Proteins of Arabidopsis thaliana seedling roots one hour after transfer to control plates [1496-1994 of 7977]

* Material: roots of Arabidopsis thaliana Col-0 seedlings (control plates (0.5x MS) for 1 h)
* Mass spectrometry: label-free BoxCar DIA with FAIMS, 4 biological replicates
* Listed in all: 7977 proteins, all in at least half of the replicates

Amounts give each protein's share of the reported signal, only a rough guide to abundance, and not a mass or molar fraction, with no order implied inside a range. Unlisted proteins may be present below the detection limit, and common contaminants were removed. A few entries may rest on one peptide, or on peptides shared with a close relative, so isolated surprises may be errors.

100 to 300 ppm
* 3BETAHSD/D1 3beta-hydroxysteroid-dehydrogenase/decarboxylase isoform 1
* ABCB19 ABC transporter B family member 19
* AGD8 Probable ADP-ribosylation factor GTPase-activating protein AGD8
* AHP2 Histidine-containing phosphotransfer protein 2
* AIR9 187-kDa microtubule-associated protein AIR9
* ANNAT7 Annexin D7
* APX3 L-ascorbate peroxidase 3
* ARP2 Large ribosomal subunit protein uL3y
* ASE2 Amidophosphoribosyltransferase 2, chloroplastic
* AT1G04170 eukaryotic translation initiation factor 2 gamma subunit
* AT1G11360 Adenine nucleotide alpha hydrolases-like superfamily protein
* At1g12010 1-aminocyclopropane-1-carboxylate oxidase 3
* At1g19130 RmlC-like jelly roll fold protein
* At1g23130 Polyketide cyclase/dehydrase and lipid transport superfamily protein
* AT1G23440 Peptidase C15%2C pyroglutamyl peptidase I-like protein
* AT1G33590 Leucine-rich repeat (LRR) family protein
* AT1G52370 Ribosomal protein L22p/L17e family protein
* At1g60070 AP-1 complex subunit gamma-2
* At1g66680 S-adenosyl-L-methionine-dependent methyltransferases superfamily protein
* AT1G74910.1 ADP-glucose pyrophosphorylase family protein
* At1g77550 tubulin-tyrosine ligase
* At2g18110 Elongation factor 1-delta 2
* AT2G21270 ubiquitin fusion degradation 1
* AT2G24420 DNA repair ATPase-like protein
* At2g30710 Ypt/Rab-GAP domain of gyp1p superfamily protein
* AT2G32150 Haloacid dehalogenase-like hydrolase (HAD) superfamily protein
* At2g33845 Nucleic acid-binding%2C OB-fold-like protein
* AT2G35040 AICARFT/IMPCHase bienzyme family protein
* At2g36580 Pyruvate kinase family protein
* AT2G37620.1 actin 1
* At2g46540 fiber
* AT3G01130 ATP synthase E chain
* AT3G01740.1 Mitochondrial ribosomal protein L37
* At3g05520 F-actin-capping protein subunit alpha
* AT3G06040 Ribosomal protein L12/ ATP-dependent Clp protease adaptor protein ClpS family protein
* At3g07030 Alba DNA/RNA-binding protein
* AT3G07810 RNA-binding (RRM/RBD/RNP motifs) family protein
* AT3G11400 eukaryotic translation initiation factor 3G1
* At3g12180 Protein cornichon homolog 1
* AT3G18430 Calcium-binding EF-hand family protein
* At3g25290 Cytochrome b561 and DOMON domain-containing protein At3g25290
* At3g28310/At3g28320 UPF0496 protein At3g28310/At3g28320
* AT3G54200.1 Late embryogenesis abundant (LEA) hydroxyproline-rich glycoprotein family
* AT3G55160 thyroid adenoma-associated-like protein
* At3g55430 O-Glycosyl hydrolases family 17 protein
* At3g59480 Probable fructokinase-4
* AT3G61990.1 S-adenosyl-L-methionine-dependent methyltransferases superfamily protein
* At4g13780 Methionine--tRNA ligase, cytoplasmic
* At4g19150 Ankyrin repeat family protein
* AT4G22530 S-adenosyl-L-methionine-dependent methyltransferases superfamily protein
* At4g23895 Pleckstrin homology (PH) domain-containing protein
* At4g24340 Phosphorylase superfamily protein
* AT4G31170 Protein kinase superfamily protein
* AT4G36420.1 Ribosomal protein L12 family protein
* AT5G04830 Nuclear transport factor 2 (NTF2) family protein
* At5g13560 structural maintenance of chromosomes protein
* At5g14105 Transmembrane protein
* At5g27670 Probable histone H2A.5
* AT5G35400 Pseudouridine synthase family protein
* At5g42250 Alcohol dehydrogenase-like 7
* AT5G47420.1 Tryptophan RNA-binding attenuator protein-like protein
* At5g66420 TIM-barrel signal transduction protein
* ATG18A Autophagy-related protein 18a
* BIR2 Inactive LRR receptor-like serine/threonine-protein kinase BIR2
* BSK2 Serine/threonine-protein kinase BSK2
* CALS1 Callose synthase 1
* CALS10 Callose synthase 10
* CBL3 Calcineurin B-like protein 3
* CLC-C Chloride channel protein CLC-c
* CLO 110 kDa U5 small nuclear ribonucleoprotein component CLO
* CLPT1 ATP-dependent Clp protease ATP-binding subunit CLPT1, chloroplastic
* CYP22 Peptidyl-prolyl cis-trans isomerase CYP22
* CYP71B26 Cytochrome P450 71B26
* DAPB1 4-hydroxy-tetrahydrodipicolinate reductase 1, chloroplastic
* DDB1A DNA damage-binding protein 1a
* DDI1 Protein DNA-DAMAGE INDUCIBLE 1
* DGAT1 Diacylglycerol O-acyltransferase 1
* DGK5 Diacylglycerol kinase 5
* DRP2B Dynamin-2B
* EBM Mannosylglycoprotein endo-beta-mannosidase
* ENO3 Cytosolic enolase 3
* ENODL9 Early nodulin-like protein 9
* ERD3 Probable methyltransferase PMT21
* FBW1 F-box/WD-40 repeat-containing protein 1
* FKBP15-2 Peptidyl-prolyl cis-trans isomerase FKBP15-2
* FMOGS-OX4 Flavin-containing monooxygenase FMO GS-OX4
* FPS2 Farnesyl pyrophosphate synthase 2
* GAMMACA1 Gamma carbonic anhydrase 1, mitochondrial
* GAMMACA3 Gamma carbonic anhydrase 3, mitochondrial
* GAT1 Thioredoxin M3, chloroplastic
* GAUT6 Probable galacturonosyltransferase 6
* GGH1 Gamma-glutamyl hydrolase 1
* GH3.5 Indole-3-acetic acid-amido synthetase GH3.5
* GPT1 Glucose-6-phosphate/phosphate translocator 1, chloroplastic
* HAC1 Protein HIGH ARSENIC CONTENT 1, mitochondrial
* HIPP25 Heavy metal-associated isoprenylated plant protein 25
* HIR4 Hypersensitive-induced response protein 4
* HISN2 Histidine biosynthesis bifunctional protein hisIE, chloroplastic
* HSP70-16 Heat shock 70 kDa protein 16
* IMDH2 3-isopropylmalate dehydrogenase 2, chloroplastic
* IMDH3 3-isopropylmalate dehydrogenase 3, chloroplastic
* ISS1 Aromatic aminotransferase ISS1
* KIN10 SNF1-related protein kinase catalytic subunit alpha KIN10
* LON1 Lon protease homolog 1, mitochondrial
* LPEAT1 Lysophospholipid acyltransferase LPEAT1
* LTP10 Non-specific lipid-transfer protein 10
* MIC60 MICOS complex subunit MIC60, mitochondrial
* MNS2 Mannosyl-oligosaccharide 1,2-alpha-mannosidase MNS2
* MP3 Probable steroid-binding protein 3
* MSRA3 Peptide methionine sulfoxide reductase A3
* MT-CYB Cytochrome b
* MTN1 5'-methylthioadenosine nucleosidase
* NCL Sodium/calcium exchanger NCL
* NPF5.16 Protein NRT1/ PTR FAMILY 5.16
* NSP2 Thiohydroximate-O-sulfate sulfur/sulfate-lyase (nitrile-forming) NSP2
* PAD2 Proteasome subunit alpha type-7-B
* PAE1 Proteasome subunit alpha type-5-A
* PDIL1-3 Protein disulfide isomerase-like 1-3
* PDX13 Pyridoxal 5'-phosphate synthase subunit PDX1.3
* PER64 Peroxidase 64
* PIP1-1 Aquaporin PIP1-1
* PIRL9 Plant intracellular Ras-group-related LRR protein 9
* PKP2 Plastidial pyruvate kinase 2
* PLC2 Phosphoinositide phospholipase C 2
* PME29 Probable pectinesterase 29
* PNM1 Small ribosomal subunit protein mL104 (rPPR9)
* PP2AB2 Serine/threonine protein phosphatase 2A 55 kDa regulatory subunit B beta isoform
* PRMT10 Protein arginine N-methyltransferase PRMT10
* PSAK Photosystem I reaction center subunit psaK, chloroplastic
* PUMY Pseudouridine-5'-phosphate glycosidase
* PYD2 Dihydropyrimidinase
* RABC1 Ras-related protein RABC1
* RER3 Protein RETICULATA-RELATED 3, chloroplastic
* RFNR2 Ferredoxin--NADP reductase, root isozyme 2, chloroplastic
* RFS5 Probable galactinol--sucrose galactosyltransferase 5
* RH11 DEAD-box ATP-dependent RNA helicase 11
* RPL13AA Large ribosomal subunit protein uL13z
* RPL13AB Large ribosomal subunit protein uL13y
* RPL26A Large ribosomal subunit protein uL24z
* RPL27AC Large ribosomal subunit protein uL15x
* RPL34C Large ribosomal subunit protein eL34x
* RPL36C Large ribosomal subunit protein eL36x
* RPN1B 26S proteasome non-ATPase regulatory subunit 2 homolog B
* RPN6 26S proteasome non-ATPase regulatory subunit 11 homolog
* RPS27D Small ribosomal subunit protein eS27w
* RPS7 Small ribosomal subunit protein uS7m
* RTNLB14 Reticulon-like protein B14
* RTNLB8 Reticulon-like protein B8
* RUB1/RUB2 Ubiquitin-NEDD8-like protein RUB1
* SAC5 Phosphoinositide phosphatase SAC5
* SBP3 Selenium-binding protein 3
* SEC221 25.3 kDa vesicle transport protein SEC22-1
* SEC8 Exocyst complex component SEC8
* SMT1 Cycloartenol-C-24-methyltransferase
* SPP Signal peptide peptidase
* SRP19 Signal recognition particle 19 kDa protein
* TOL9 TOM1-like protein 9
* TPL Protein TOPLESS
* TPLATE Protein TPLATE
* TPS9 Probable alpha,alpha-trehalose-phosphate synthase [UDP-forming] 9
* U2AF35B Splicing factor U2af small subunit B
* UGE4 UDP-glucose 4-epimerase 4
* UGT75D1 UDP-glycosyltransferase 75D1
* UPF3 Regulator of nonsense transcripts UPF3
* VCL1 Protein VACUOLELESS1
* VHA-a2 V-type proton ATPase subunit a2
* VIK Serine/threonine-protein kinase VIK
* WSD7 Wax ester synthase/diacylglycerol acyltransferase 7
* XDH1 Xanthine dehydrogenase 1
* XRCC2 DNA repair protein XRCC2 homolog
* XTH22 Xyloglucan endotransglucosylase/hydrolase protein 22

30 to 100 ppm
* ABCF1 ABC transporter F family member 1
* ACA1 Calcium-transporting ATPase 1
* AGD14 Probable ADP-ribosylation factor GTPase-activating protein AGD14
* AHL1 AT-hook motif nuclear-localized protein 1
* APS2 ATP sulfurylase 2
* APS4 ATP sulfurylase 4, chloroplastic
* APT2 Adenine phosphoribosyltransferase 2
* ARA1 L-arabinokinase
* ASA1 Anthranilate synthase alpha subunit 1, chloroplastic
* ASN2 Asparagine synthetase [glutamine-hydrolyzing] 2
* ASN3 Asparagine synthetase [glutamine-hydrolyzing] 3
* At1g02335 Germin-like protein subfamily 2 member 2
* At1g02370 Pentatricopeptide repeat-containing protein At1g02370, mitochondrial
* At1g04040 HAD superfamily%2C subfamily IIIB acid phosphatase
* AT1G05240.1 Peroxidase superfamily protein
* At1g07080 Thioredoxin superfamily protein
* At1g13930 Nodulin-related protein 2
* At1g14650 Probable splicing factor 3A subunit 1
* At1g15810 S15/NS1%2C RNA-binding protein
* At1g16790 ribosomal protein-like protein
* At1g20940 Putative F-box/kelch-repeat protein At1g20940
* At1g21080 DNAJ heat shock N-terminal domain-containing protein
* AT1G29250.1 Alba DNA/RNA-binding protein
* At1g31130 polyadenylate-binding protein 1-B-binding protein
* At1g31730 AP-4 complex subunit epsilon
* At1g36280 L-Aspartase-like family protein
* At1g44820 Peptidase M20/M25/M40 family protein
* At1g52670 Single hybrid motif superfamily protein
* AT1G60850.1 DNA-directed RNA polymerase family protein
* At1g64880 Ribosomal protein S5 family protein
* AT1G67350 NADH-ubiquinone oxidoreductase
* At1g72550 Phenylalanine--tRNA ligase beta subunit, cytoplasmic
* At1g75680 Endoglucanase 10
* At1g76060 LYR family of Fe/S cluster biogenesis protein
* At1g77530 O-methyltransferase family protein
* At1g77840 Probable eukaryotic translation initiation factor 5-2
* AT1G78150 N-lysine methyltransferase
* At1g78830 EP1-like glycoprotein 2
* AT1G78880.1 Ubiquitin-specific protease family C19-related protein
* AT1G80620.1 S15/NS1%2C RNA-binding protein
* At1g80930 MIF4G domain-containing protein / MA3 domain-containing protein
* AT2G04690 Pyridoxamine 5'-phosphate oxidase family protein
* At2g19790 AP-4 complex subunit sigma
* At2g25430 Putative clathrin assembly protein At2g25430
* At2g26230 Uricase
* At2g26730 Probable inactive receptor kinase At2g26730
* AT2G29540.1 RNApolymerase 14 kDa subunit
* At2g38710 Uncharacterized protein At2g38710
* At2g42720 F-box/LRR-repeat protein At2g42720
* AT2G45990 ribosomal RNA small subunit methyltransferase G
* At3g02420 dihydroflavonol 4-reductase/flavanone protein
* At3g02650 Small ribosomal subunit protein mS80 (rPPR6)
* At3g06035 Uncharacterized GPI-anchored protein At3g06035
* At3g07320 O-Glycosyl hydrolases family 17 protein
* AT3G08780 BRISC complex subunit Abro1-like protein
* At3g09350 Fes1A
* At3g13160 Small ribosomal subunit protein mS79 (rPPR3b)
* AT3G15690.2 Single hybrid motif superfamily protein
* At3g17020 Adenine nucleotide alpha hydrolases-like superfamily protein
* At3g17770 Dihydroxyacetone kinase
* AT3G18760 Translation elongation factor EF1B/ribosomal protein S6 family protein
* AT3G18860 transducin family protein / WD-40 repeat family protein
* At3g19240 Vacuolar import/degradation%2C Vid27-related protein
* At3g20790 NAD(P)-binding Rossmann-fold superfamily protein
* At3g21140 Pyridoxamine 5'-phosphate oxidase family protein
* At3g23620 Ribosome production factor 2 homolog
* AT3G25580 Thioredoxin superfamily protein
* At3g45190 SIT4 phosphatase-associated family protein
* At3g45770 Enoyl-[acyl-carrier-protein] reductase, mitochondrial
* AT3G50590.1 Transducin/WD40 repeat-like superfamily protein
* At3g51000 alpha/beta-Hydrolases superfamily protein
* At3g53970 Probable proteasome inhibitor
* AT3G61540.1 alpha/beta-Hydrolases superfamily protein
* AT3G61820.1 Eukaryotic aspartyl protease family protein
* At3g62400 Cytochrome c oxidase subunit 5C-2
* At4g09750 NAD(P)-binding Rossmann-fold superfamily protein
* At4g12230 alpha/beta-Hydrolases superfamily protein
* At4g12600 Ribosomal protein L7Ae/L30e/S12e/Gadd45 family protein
* AT4G13350 NSP (nuclear shuttle protein)-interacting GTPase
* AT4G14060.1 Polyketide cyclase/dehydrase and lipid transport superfamily protein
* AT4G16060.1 hypothetical protein
* At4g17830 Acetylornithine deacetylase
* At4g18440 L-Aspartase-like family protein
* At4g20390 CASP-like protein 1B2
* At4g23590 Probable aminotransferase TAT4
* At4g23620 Ribosomal protein L25/Gln-tRNA synthetase%2C anti-codon-binding domain-containing protein
* At4g24830 Argininosuccinate synthase, chloroplastic
* AT4G25707 splicing factor 3A subunit
* At4g25900 Galactose mutarotase-like superfamily protein
* At4g27450 aluminum induced protein with YGL and LRDR motifs
* AT4G28480 DNAJ heat shock family protein
* At4g30520 Probable LRR receptor-like serine/threonine-protein kinase At4g30520
* AT4G31340 myosin heavy chain-like protein
* At4g32285 Probable clathrin assembly protein At4g32285
* At4g33120 S-adenosyl-L-methionine-dependent methyltransferases superfamily protein
* AT4G36195 Serine carboxypeptidase S28 family protein
* At5g02240 Uncharacterized protein At5g02240
* At5g03430 phosphoadenosine phosphosulfate (PAPS) reductase family protein
* At5g08160 serine/threonine protein kinase 3
* At5g11340 Acyl-CoA N-acyltransferases (NAT) superfamily protein
* At5g11420 BIIDXI-like protein At5g11420
* At5g12190 Splicing factor 3B subunit 6-like protein
* AT5G13360 Auxin-responsive GH3 family protein
* At5g13980 Probable alpha-mannosidase At5g13980
* AT5G14030.1 translocon-associated protein beta (TRAPB) family protein
* At5g14590 Isocitrate dehydrogenase [NADP], chloroplastic/mitochondrial
* At5g15680 ARM repeat superfamily protein
* AT5G16550.1 voltage-dependent L-type calcium channel subunit
* At5g16870 Peptidyl-tRNA hydrolase II (PTH2) family protein
* At5g19230 Uncharacterized GPI-anchored protein At5g19230
* At5g27410 Branched-chain-amino-acid aminotransferase-like protein 2
* At5g27820 Ribosomal L18p/L5e family protein
* At5g37430 Similarity to unknown protein
* AT5G40450 A-kinase anchor-like protein
* AT5G43400.1 plant/protein
* AT5G43460.1 HR-like lesion-inducing protein-like protein
* At5g43830 aluminum induced protein with YGL and LRDR motifs
* AT5G43960.1 Nuclear transport factor 2 (NTF2) family protein with RNA binding (RRM-RBD-RNP motifs) domain-containing protein
* At5g49930 zinc knuckle (CCHC-type) family protein
* At5g50760 SAUR-like auxin-responsive protein family
* AT5G52210.1 GTP-binding protein 1
* AT5G54940.1 Translation initiation factor SUI1 family protein
* At5g58090 Glucan endo-1,3-beta-glucosidase 6
* AT5G58100 transmembrane protein
* At5g59140 BTB/POZ domain-containing protein
* AT5G63680 Pyruvate kinase family protein
* AT5G65760.1 Serine carboxypeptidase S28 family protein
* AT5G66920.1 SKU5 similar 17
* ATG101 Autophagy-related protein 101
* ATJ3 Chaperone protein dnaJ 3
* ATR1 NADPH--cytochrome P450 reductase 1
* AVT6A Amino acid transporter AVT6A
* B''ALPHA Serine/threonine protein phosphatase 2A regulatory subunit B''alpha
* BGAL10 Beta-galactosidase 10
* BGAL2 Beta-galactosidase 2
* BGLU16 Beta-glucosidase 16
* BGLU44 Beta-glucosidase 44
* BIG Auxin transport protein BIG
* BIG3 Brefeldin A-inhibited guanine nucleotide-exchange protein 3
* BRL2 Serine/threonine-protein kinase BRI1-like 2
* BRR2A DExH-box ATP-dependent RNA helicase DExH12
* BSK5 Serine/threonine-protein kinase BSK5
* BT1 Adenine nucleotide transporter BT1, chloroplastic/mitochondrial
* BTF3 Basic transcription factor 3
* CAD1 Probable cinnamyl alcohol dehydrogenase 1
* CAT1 Catalase-1
* CCT6B T-complex protein 1 subunit zeta 2
* CDA1 Cytidine deaminase 1
* CEQORH Chloroplast envelope quinone oxidoreductase homolog
* CERK1 Chitin elicitor receptor kinase 1
* CHI1 Chalcone--flavanone isomerase 1
* CINV1 Alkaline/neutral invertase CINV1
* CLC-A Chloride channel protein CLC-a
* CLPR2 ATP-dependent Clp protease proteolytic subunit-related protein 2, chloroplastic
* CML14 Probable calcium-binding protein CML14
* COX15 Heme A synthase COX15
* COX5B-1 Cytochrome c oxidase subunit 5b-1, mitochondrial
* COX6A Cytochrome c oxidase subunit 6a, mitochondrial
* CP31A 31 kDa ribonucleoprotein, chloroplastic
* CP31B RNA-binding protein CP31B, chloroplastic
* CPK11 Calcium-dependent protein kinase 11
* CPK21 Calcium-dependent protein kinase 21
* CRT3 Calreticulin-3
* CSI1 Protein CELLULOSE SYNTHASE INTERACTIVE 1
* CSP4 Cold shock domain-containing protein 4
* CuAOzeta Amine oxidase [copper-containing] zeta, peroxisomal
* CXE12 Probable carboxylesterase 12
* CYP705A12 Cytochrome P450 705A12
* CYP71A16 Cytochrome P450 71A16
* CYP71A19 Cytochrome P450 71A19
* DCP5 Protein decapping 5
* DER2.1 Derlin-2.1
* DRG3 Developmentally-regulated G-protein 3
* DRT102 DNA damage-repair/toleration protein DRT102
* DTC Mitochondrial dicarboxylate/tricarboxylate transporter DTC
* ECI2 Enoyl-CoA delta isomerase 2, peroxisomal
* ECT2 YTH domain-containing protein ECT2
* EMB3003 Dihydrolipoyllysine-residue acetyltransferase component 5 of pyruvate dehydrogenase complex, chloroplastic
* ENODL13 Early nodulin-like protein 13
* ERD15 Protein EARLY RESPONSIVE TO DEHYDRATION 15
* EXO Protein EXORDIUM
* FAAH Fatty acid amide hydrolase
* FD2 Ferredoxin-2, chloroplastic
* FMT Clustered mitochondria protein
* FOLD4 Bifunctional protein FolD 4, chloroplastic
* FTIP3 FT-interacting protein 3
* GAPCP2 Glyceraldehyde-3-phosphate dehydrogenase GAPCP2, chloroplastic
* GC6 Golgin candidate 6
* GCS2 Alpha-glucosidase 2
* GEBPL GLABROUS1 enhancer-binding protein-like
* GGH3 Probable gamma-glutamyl hydrolase 3
* GLT1 Glutamate synthase 1 [NADH], chloroplastic
* GLX2-4 Probable hydroxyacylglutathione hydrolase 2, chloroplastic
* GRDP1 Glycine-rich domain-containing protein 1
* GRF5 14-3-3-like protein GF14 upsilon
* GRXS15 Monothiol glutaredoxin-S15, mitochondrial
* GSDA Guanosine deaminase
* GSTF6 Glutathione S-transferase F6
* GSTL1 Glutathione S-transferase L1
* GSTU17 Glutathione S-transferase U17
* HDT1 Histone deacetylase HDT1
* HEME2 Uroporphyrinogen decarboxylase 2, chloroplastic
* HISN1A ATP phosphoribosyltransferase 1, chloroplastic
* HLP Large ribosomal subunit protein uL14mz
* HNL Alpha-hydroxynitrile lyase
* HO1 Heme oxygenase 1, chloroplastic
* HSP70-18 Heat shock 70 kDa protein 18
* HTR2/At5g65350 Histone H3.1
* IDH2 Isocitrate dehydrogenase [NAD] regulatory subunit 2, mitochondrial
* ILA Protein ILITYHIA
* ILL1 IAA-amino acid hydrolase ILR1-like 1
* ILL2 IAA-amino acid hydrolase ILR1-like 2
* JAL36 Jacalin-related lectin 36
* KLCR1 Protein KINESIN LIGHT CHAIN-RELATED 1
* LAC3 Laccase-3
* LEA14 Probable desiccation-related protein LEA14
* LON2 Lon protease homolog 2, peroxisomal
* LTA3 Dihydrolipoyllysine-residue acetyltransferase component 1 of pyruvate dehydrogenase complex, mitochondrial
* MAM1 Methylthioalkylmalate synthase 1, chloroplastic
* MAP65-1 65-kDa microtubule-associated protein 1
* MEE4 NADH dehydrogenase [ubiquinone] 1 alpha subcomplex subunit 13-A
* MFL1 Protein MITOFERRINLIKE 1, chloroplastic
* MPK4 Mitogen-activated protein kinase 4
* MRF1 MA3 DOMAIN-CONTAINING TRANSLATION REGULATORY FACTOR 1
* MRSA2 Peptide methionine sulfoxide reductase A2
* MSL9 Mechanosensitive ion channel protein 9
* MSR4 Peptide methionine sulfoxide reductase A4, chloroplastic
* MTK Methylthioribose kinase
* NADP-ME4 NADP-dependent malic enzyme 4, chloroplastic
* NAT6 Nucleobase-ascorbate transporter 6
* NMT1 Glycylpeptide N-tetradecanoyltransferase 1
* NOP5-2 Probable nucleolar protein 5-2
* NPF6.3 Protein NRT1/ PTR FAMILY 6.3
* NRPB2 DNA-directed RNA polymerase II subunit 2
* NRPB3 DNA-directed RNA polymerases II, IV and V subunit 3
* NSF Vesicle-fusing ATPase
* NUP62 Nuclear pore complex protein NUP62
* OPT7 Oligopeptide transporter 7
* OXA1L Mitochondrial inner membrane protein OXA1-like
* P4H5 Prolyl 4-hydroxylase 5
* PAA2 Proteasome subunit alpha type-6-B
* PAE11 Pectin acetylesterase 11
* PAP12 Fe(3+)-Zn(2+) purple acid phosphatase 12
* PCK2 Phosphoenolpyruvate carboxykinase (ATP) 2
* PDIL5-1 Protein disulfide-isomerase 5-1
* PDIL5-2 Protein disulfide-isomerase 5-2
* PDS5A Sister chromatid cohesion protein PDS5 homolog A
* PER37 Peroxidase 37
* PER56 Peroxidase 56
* PFD4 Prefoldin subunit 4
* PGK1 Phosphoglycerate kinase 1, chloroplastic
* PHB4 Prohibitin-4, mitochondrial
* PMRT15 Protein arginine N-methyltransferase 1.5
* POT3 Potassium transporter 3
* PP2A1 Protein PHLOEM PROTEIN 2-LIKE A1
* PRA1F3 PRA1 family protein F3
* PROC1 Pyrroline-5-carboxylate reductase
* PRP19B Pre-mRNA-processing factor 19 homolog 2
* PS1 FHA domain-containing protein PS1
* psaA Photosystem I P700 chlorophyll a apoprotein A1
* PSAF Photosystem I reaction center subunit III, chloroplastic
* PSBQ1 Oxygen-evolving enhancer protein 3-1, chloroplastic
* PUB26/PUB25 U-box domain-containing protein 26
* PUX5 Plant UBX domain-containing protein 5
* PVA13 Vesicle-associated protein 1-3
* PYRB Aspartate carbamoyltransferase, chloroplastic
* RABA1B Ras-related protein RABA1b
* RABA2D Ras-related protein RABA2d
* RABD2A Ras-related protein RABD2a
* RANGAP2 RAN GTPase-activating protein 2
* RBG5 Glycine-rich RNA-binding protein 5, mitochondrial
* RBSK Ribokinase
* RCE1 NEDD8-conjugating enzyme Ubc12
* RD19A Cysteine protease RD19A
* RE Protein RETICULATA, chloroplastic
* RFS1 Probable galactinol--sucrose galactosyltransferase 1
* RGLG1 E3 ubiquitin-protein ligase RGLG1
* RGP2 UDP-arabinopyranose mutase 2
* RH38 DEAD-box ATP-dependent RNA helicase 38
* RH6 DEAD-box ATP-dependent RNA helicase 6
* RLP44/RLP57 Receptor-like protein 44
* RPL2-N Large ribosomal subunit protein uL2mz, N-terminal part
* RPL30B Large ribosomal subunit protein eL30y
* RPL35AB Large ribosomal subunit protein eL33z
* RPS16-2 Small ribosomal subunit protein bS16m/bS16c
* RPS19C Small ribosomal subunit protein eS19x
* RPS2 Small ribosomal subunit protein uS2m
* RPS6B Small ribosomal subunit protein eS6y
* S40-7 Protein S40-7
* SAE2 SUMO-activating enzyme subunit 2
* SAP13 Zinc finger AN1 and C2H2 domain-containing stress-associated protein 13
* SCL30A Serine/arginine-rich SC35-like splicing factor SCL30A
* SCPL26 Serine carboxypeptidase-like 26
* SCPL29 Serine carboxypeptidase-like 29
* SDP6 Glycerol-3-phosphate dehydrogenase SDP6, mitochondrial
* SEC23C Protein transport protein SEC23 C
* SEC3A Exocyst complex component SEC3A
* SERGT1 Peptidyl serine alpha-galactosyltransferase
* SR45 Serine/arginine-rich splicing factor SR45
* SRP14 Signal recognition particle 14 kDa protein
* SRP9 Signal recognition particle 9 kDa protein
* SSU2 3-isopropylmalate dehydratase small subunit 2
* SUMO1 Small ubiquitin-related modifier 1
* SUS6 Sucrose synthase 6
* SYP121 Syntaxin-121
* TENA_E Bifunctional TENA-E protein
* TIM50 Mitochondrial import inner membrane translocase subunit TIM50
* TMK4 Receptor-like kinase TMK4
* TOC159 Translocase of chloroplast 159, chloroplastic
* TOM5 Mitochondrial import receptor subunit TOM5 homolog
* TPS8 Probable alpha,alpha-trehalose-phosphate synthase [UDP-forming] 8
* TRPA1 Tryptophan synthase alpha chain
* TRS120 Trafficking protein particle complex II-specific subunit 120 homolog
* TRXM2 Thioredoxin M2, chloroplastic
* TUBB1 Tubulin beta-1 chain
* UBL5 Ubiquitin-like protein 5
* UGD1 UDP-glucose 6-dehydrogenase 1
* UGT72B3 UDP-glycosyltransferase 72B3
* UGT85A2 UDP-glycosyltransferase 85A2
* VAC14 Protein VAC14 homolog
* VAMP714 Vesicle-associated membrane protein 714
* VDAC4 Mitochondrial outer membrane protein porin 4
* VPS18 Vacuolar sorting protein 18
* VPS35A Vacuolar protein sorting-associated protein 35A
* VPS52 Vacuolar protein sorting-associated protein 52 A
* VPS54 Vacuolar protein sorting-associated protein 54, chloroplastic
* VTE3 2-methyl-6-phytyl-1,4-hydroquinone methyltransferase, chloroplastic
* Y14 RNA-binding protein Y14